# TIMM23 – Mitochondrial import inner membrane translocase subunit Tim23 in Homo sapiens (entries 1 to 187 of 374)

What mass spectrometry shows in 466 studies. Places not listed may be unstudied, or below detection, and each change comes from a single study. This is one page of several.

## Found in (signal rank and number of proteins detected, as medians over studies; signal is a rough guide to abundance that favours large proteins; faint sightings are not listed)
  NIH:OVCAR-3 cells [#170 of 4900 (1 study)]
  ES-2 cells [#220 of 4800 (1 study)]
  IGROV1 cells [#230 of 5200 (1 study)]
  CaOV3 cells [#240 of 5000 (1 study)]
  OVSAHO cells [#240 of 5000 (1 study)]
  KURAMOCHI cells [#280 of 5100 (1 study)]
  T-REx-293 cells [#470 of 8900 (1 study)]
  JHOC-5 cells [#810 of 6900 (2 studies, 200 to 1400)]
  BE(2)-C cells [#850 of 7400 (1 study)]
  pluripotent stem cells [#1000 of 5600 (1 study)]
  T47D cells [#960 of 4700 (4 studies, 860 to 3200)]
  MV4-11 cells [#1200 of 6700 (3 studies, 1000 to 3100)]
  LNCaP cells [#1200 of 6000 (5 studies, 930 to 2600)]
  HEK293 Flp-In cells [#1500 of 8400 (1 study)]
  trophectoderm-like cells [#1500 of 8600 (1 study)]
  LS174T cells [#1300 of 6000 (1 study)]
  HMC3 cells [#1600 of 8100 (2 studies, 980 to 2100)]
  Huh7 cells (Homo sapiens with Severe acute respiratory syndrome coronavirus 2) [#1500 of 7600 (1 study)]
  K029A cells [#1500 of 6600 (1 study)]
  EGI-1 cells [#1500 of 5800 (1 study)]
  HCT-15 cells [#1400 of 5400 (1 study)]
  A549 cells (Homo sapiens with Influenza A virus) [#1600 of 6800 (2 studies, 1300 to 1900)]
  MEG-01 cells [#1700 of 7300 (2 studies, 1400 to 1900)]
  Huh7 cells [#1700 of 7300 (6 studies, 550 to 4000)]
  KM12L4a cells [#1500 of 5600 (1 study)]
  293T cells [#1700 of 7600 (1 study)]
  Panc-1 cells [#1700 of 7200 (4 studies, 1600 to 2900)]
  293T cells (Homo sapiens with Severe acute respiratory syndrome coronavirus 2) [#1800 of 7600 (1 study)]
  PSN1 cells [#2000 of 8900 (1 study)]
  iPSC-derived cardiomyocyte differentiation culture [#1400 of 4400 (1 study)]
  iPSC-derived macrophages [#1800 of 7200 (2 studies, 1500 to 2100)]
  HEK293 cells [#1800 of 6800 (23 studies, middle half 1300 to 2400)]
  HEK293T cells [#1800 of 7100 (17 studies, middle half 1200 to 2600)]
  MelJuSo cells [#1800 of 6700 (1 study)]
  A673 cells [#1800 of 6300 (1 study)]
  differentiated neural progenitor cells [#1700 of 5900 (1 study)]
  CD4+ CAR-T cells [#1600 of 5100 (1 study)]
  LUHMES cells [#1600 of 4700 (2 studies, 1100 to 2100)]
  H1299 cells [#1800 of 5900 (2 studies, 750 to 2800)]
  SiHa cells (Homo sapiens with Human papillomavirus type 16) [#1500 of 3900 (1 study)]
  induced pluripotent stem cells [#2100 of 7700 (9 studies, middle half 1800 to 2500)]
  RKO cells [#1900 of 6300 (2 studies, 1500 to 2200)]
  SK-MEL-2 cells [#1900 of 6600 (1 study)]
  cultured breast cell line [#2000 of 6900 (1 study)]
  H441 cells [#2100 of 7700 (2 studies, 2000 to 2200)]
  CD4+ T cells [#2100 of 7700 (2 studies, 1200 to 3100)]
  iPSC-derived neurons [#1800 of 5500 (2 studies, 980 to 2700)]
  CD8+ T cells [#1300 of 2900 (1 study)]
  OV231 cells [#2100 of 7200 (1 study)]
  MIA PaCa-2 cells [#2000 of 6100 (5 studies, 1600 to 2800)]
  prostate cancer cells [#2300 of 8400 (2 studies, 1900 to 2700)]
  A549 cells [#2100 of 6900 (17 studies, middle half 1700 to 2600)]
  left ventricle myocardium [#1300 of 2700 (2 studies, 1300 to 1400)]
  DLD-1 cells [#2300 of 7800 (4 studies, 1700 to 4200)]
  A2780 cells [#2200 of 7300 (3 studies, 220 to 2700)]
  bile duct [#1700 of 4600 (1 study)]
  HK-2 cells [#1800 of 4600 (2 studies, 1700 to 1800)]
  proximal tubular epithelial cells [#2100 of 6400 (1 study)]
  CuFi-5 cells [#1600 of 3700 (1 study)]
  A549 cells (Homo sapiens with Simian adenovirus Y25 with Severe acute respiratory syndrome coronavirus 2) [#2100 of 6400 (1 study)]
  myocardium [#2100 of 6000 (1 study)]
  osteosarcoma cells [#2300 of 7100 (1 study)]
  NCI-H660 cells [#2600 of 9500 (1 study)]
  NCI-H292 cells [#2100 of 6000 (1 study)]
  T cells [#1800 of 4200 (2 studies, 1500 to 2000)]
  iPSC-derived endothelial cells [#2200 of 6700 (1 study)]
  HAP1 cells [#2300 of 7100 (6 studies, 970 to 3000)]
  THP-1 macrophages [#2100 of 5500 (2 studies, 1500 to 2600)]
  HepG2 cells [#2400 of 7400 (12 studies, middle half 1700 to 2500)]
  SH-SY5Y cells [#2400 of 7500 (7 studies, 1400 to 5100)]
  DU145 cells [#2200 of 6200 (2 studies, 1900 to 2600)]
  CD8+ CAR-T cells [#2300 of 6400 (1 study)]
  K562 cells [#2400 of 7000 (13 studies, middle half 1900 to 2900)]
  OVCAR-3 cells [#2700 of 8700 (2 studies, 2500 to 2800)]
  QBI-293 cells [#2400 of 7000 (1 study)]
  keratinocytes [#2000 of 4900 (1 study)]
  C-28/I2 cells [#1800 of 3800 (1 study)]
  iPSC-derived cardiomyocytes [#2400 of 6500 (3 studies, 2200 to 4400)]
  LPS141 cells [#2400 of 6600 (1 study)]
  monocyte-derived macrophages [#2300 of 5800 (4 studies, 1600 to 4100)]
  cardiac organoids [#1700 of 3400 (1 study)]
  Calu-3 cells [#2600 of 7400 (1 study)]
  THP-1 cells [#2300 of 6000 (9 studies, middle half 1600 to 2800)]
  HCT116 cells [#2500 of 6700 (12 studies, middle half 2200 to 3000)]
  AGS cells [#2200 of 5300 (3 studies, 1900 to 3500)]
  anterior lens capsule [#2300 of 5500 (1 study)]
  SF188 cells [#1600 of 2800 (1 study)]
  Ramos cells [#2500 of 6600 (3 studies, 1700 to 3600)]
  cholangiocytes [#2700 of 7500 (1 study)]
  giant cell tumor of bone cells [#2600 of 7000 (1 study)]
  bone marrow mesenchymal stem cells [#2600 of 7100 (1 study)]
  MDA-MB-231 cells [#2200 of 5100 (11 studies, middle half 1900 to 3200)]
  PEO1 cells [#2500 of 6300 (1 study)]
  PC-3 cells [#2600 of 6600 (4 studies, 1700 to 4000)]
  lung adenocarcinoma cells [#2600 of 7100 (2 studies, 2500 to 2800)]
  heart [#2100 of 4300 (2 studies, 1700 to 2400)]
  right ventricle myocardium [#1600 of 2600 (1 study)]
  left ventricle [#2300 of 5500 (2 studies, 2000 to 2700)]
  SK-MEL-28 cells [#1800 of 3100 (1 study)]
  BT12 cells [#1500 of 2400 (1 study)]
  OVCAR-8 cells [#2500 of 6000 (1 study)]
  KM12 cells [#2400 of 5500 (2 studies, 1800 to 2900)]
  22Rv1 cells [#2500 of 6300 (2 studies, 2000 to 3000)]
  MM.1S cells [#2400 of 5400 (3 studies, 2200 to 2700)]
  adipocytes [#1800 of 3000 (1 study)]
  skeletal muscle [#2200 of 4400 (2 studies, 1900 to 2400)]
  NCI-H2030 cells [#2400 of 5600 (2 studies, 2100 to 2800)]
  HT-29 cells [#3000 of 8300 (4 studies, 1000 to 3900)]
  RMG-1 cells [#1700 of 2500 (1 study)]
  brain endothelial cells [#3100 of 8500 (1 study)]
  dermal fibroblasts [#2700 of 6400 (3 studies, 2500 to 2800)]
  adrenal gland [#2800 of 6900 (2 studies, 1500 to 4200)]
  Flp-In T-REx 293 cells [#3100 of 8300 (1 study)]
  SW620 cells [#2800 of 6800 (3 studies, 1700 to 3500)]
  SNU-C5 cells (Homo sapiens with Escherichia coli) [#3300 of 9100 (1 study)]
  HL-60 cells [#2600 of 5600 (2 studies, 2300 to 2900)]
  neurons [#2600 of 5800 (1 study)]
  cerebral organoids [#2900 of 7200 (4 studies, 1900 to 3700)]
  prostate cancer organoids [#2900 of 7100 (1 study)]
  U2OS cells [#2800 of 6600 (9 studies, middle half 1800 to 3300)]
  fibroblasts [#3000 of 7500 (2 studies, 2100 to 4000)]
  rectal cancer [#2200 of 4000 (1 study)]
  coronary artery endothelial cells [#2400 of 4800 (1 study)]
  leukemic stem/progenitor cells [#3100 of 7800 (1 study)]
  articular chondrocytes [#3000 of 7200 (1 study)]
  Caco-2 cells [#3000 of 7400 (1 study)]
  MCF10A cells [#3000 of 7300 (4 studies, 2100 to 4200)]
  lung endothelial cells [#3300 of 8500 (1 study)]
  aortic endothelial cells [#3300 of 8600 (1 study)]
  A549 cells (Homo sapiens with Human adenovirus C serotype 5) [#2700 of 5600 (1 study)]
  A375 cells [#2900 of 6400 (6 studies, 1900 to 4900)]
  neural progenitor cells [#2800 of 5700 (1 study)]
  blood outgrowth endothelial cells [#3300 of 8300 (1 study)]
  kidney endothelial cells [#3400 of 8500 (1 study)]
  NCI-H1650 cells [#2100 of 3300 (1 study)]
  Hs 578T cells [#2800 of 5800 (1 study)]
  intestinal organoid monolayers (Homo sapiens with microbial community) [#2900 of 6300 (1 study)]
  1BR3-hTERT cells [#3200 of 7400 (1 study)]
  SNU-C5 cells [#3300 of 8000 (1 study)]
  double-positive cells [#2800 of 5800 (1 study)]
  OECM-1 cells [#3000 of 6700 (1 study)]
  HFFF2 cells (Homo sapiens with Human betaherpesvirus 5) [#3100 of 6800 (1 study)]
  acute myeloid leukemia cells [#2400 of 4300 (1 study)]
  osteoblasts [#3200 of 7100 (1 study)]
  iPS cells [#2300 of 3800 (4 studies, 1900 to 2900)]
  iPSC-derived podocytes [#2200 of 3400 (1 study)]
  Huh7 xenograft tumor (Homo sapiens with Mus musculus) [#2500 of 4400 (1 study)]
  mobilized peripheral blood CD34+ cells [#3400 of 8300 (1 study)]
  SW1463 cells [#3500 of 8600 (1 study)]
  skin tumor [#3100 of 6500 (1 study)]
  endothelial colony forming cells [#3500 of 8300 (1 study)]
  HUVEC [#3500 of 8500 (3 studies, 2200 to 4800)]
  patient-derived tumoroids [#3100 of 6600 (1 study)]
  thoracic aorta [#3200 of 6800 (1 study)]
  valve interstitial cells [#3300 of 7600 (1 study)]
  Calu-3 cells (Homo sapiens with Severe acute respiratory syndrome coronavirus 2) [#3300 of 7400 (3 studies, 2700 to 4100)]
  breast tumor [#2600 of 4600 (3 studies, 1500 to 4300)]
  SK-BR-3 cells [#2600 of 4400 (2 studies, 1300 to 3800)]
  AML cells [#2900 of 5700 (1 study)]
  MCF7 cells [#3200 of 6700 (10 studies, middle half 2200 to 3700)]
  liver endothelial cells [#3600 of 8400 (1 study)]
  liver [#3100 of 6000 (4 studies, 1600 to 3500)]
  HaCaT cells [#3500 of 7700 (2 studies, 3300 to 3600)]
  Merkel cell carcinoma xenograft tumor (Homo sapiens with Mus musculus) [#4100 of 11000 (1 study)]
  iPSC-derived astrocytes [#3300 of 6900 (3 studies, 2300 to 3600)]
  intracellular in epithelial cells (Pseudomonas aeruginosa with Homo sapiens) [#2600 of 4200 (1 study)]
  induced hepatocytes [#3000 of 5900 (1 study)]
  cardiac endothelial cells [#3600 of 8400 (1 study)]
  embryonic stem cells [#3600 of 8300 (2 studies, 1300 to 6000)]
  SW480 cells [#3300 of 6900 (5 studies, 2600 to 3500)]
  fibroblasts (Homo sapiens with human cytomegalovirus) [#3300 of 6600 (1 study)]
  Jurkat cells [#3100 of 5900 (6 studies, 1100 to 5200)]
  KBM-7 cells [#3500 of 7500 (1 study)]
  Hep3B2.1-7 cells [#3300 of 6600 (1 study)]
  pericytes [#3300 of 6500 (1 study)]
  pancreatic neuroendocrine neoplasm [#3400 of 7000 (1 study)]
  KM12C cells [#3400 of 6800 (1 study)]
  HMy2.C1R cells [#3600 of 7700 (1 study)]
  astrocytes (Homo sapiens with Human immunodeficiency virus 1 with Severe acute respiratory syndrome coronavirus 2) [#3100 of 5600 (1 study)]
  neural stem cells [#3800 of 8400 (2 studies, 2100 to 5600)]
  Caco-2 cells (Homo sapiens with Severe acute respiratory syndrome coronavirus 2) [#3300 of 6300 (2 studies, 3100 to 3500)]
  HT-1080 cells [#3900 of 8500 (2 studies, 3100 to 4700)]
  pancreatic islets [#3500 of 6900 (1 study)]
  craniopharyngioma [#3100 of 5300 (1 study)]
  astrocytes [#3200 of 5600 (1 study)]
  iPSC-derived microglia [#3500 of 6700 (2 studies, 2600 to 4500)]
  cancer cell lines [#3500 of 6600 (1 study)]